tRNA nucleotidyl transferase 1 (TRNT1) in Gallus gallus

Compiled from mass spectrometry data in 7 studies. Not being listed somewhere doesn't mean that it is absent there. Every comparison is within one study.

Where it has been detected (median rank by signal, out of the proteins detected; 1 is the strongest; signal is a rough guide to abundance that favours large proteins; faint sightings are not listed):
• DT40 cells  rank 1100 of 5100 (2 studies, 680 to 1400)
• chondrogenic micromass culture  rank 1300 of 5900 (1 study)
• liver  rank 1600 of 5300 (1 study)
• midbrain  rank 1900 of 5800 (1 study)
• brain  rank 3400 of 6300 (1 study)

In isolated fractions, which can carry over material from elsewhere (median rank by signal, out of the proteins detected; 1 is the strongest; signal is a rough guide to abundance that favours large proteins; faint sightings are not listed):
• DT40 cells, chromatin  rank 1300 of 5700 (1 study)

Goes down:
• chondrogenic micromass cultures from chicken embryonic limb bud chondroprogenitor cells | day 15 vs day 1 of chondrogenic culture | 1.8-fold (n=3)
• chondrogenic micromass cultures from chicken embryonic limb bud chondroprogenitor cells | day 6 vs day 1 of chondrogenic culture | 1.9-fold (n=3)

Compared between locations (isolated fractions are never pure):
• Gallus gallus embryo cells | migrasomes (collagen) vs cell body | 1.6-fold lower (n=3)